Aedes aegypti Ribosomal protein L3 (110678949)

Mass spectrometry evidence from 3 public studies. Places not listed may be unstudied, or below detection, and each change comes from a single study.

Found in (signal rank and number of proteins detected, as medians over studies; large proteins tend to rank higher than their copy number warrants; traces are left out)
- Aag-2 cells (Aedes aegypti with Chikungunya virus) | no. 54 of 1300 (1 study)
- Aag-2 cells | no. 64 of 1400 (1 study)
- testis (Aedes aegypti with Wolbachia pipientis) | no. 210 of 2400 (1 study)
- embryo (Aedes aegypti with Wolbachia pipientis) | no. 170 of 1000 (1 study)
- larva | no. 260 of 860 (1 study)
- adult female | no. 250 of 450 (1 study)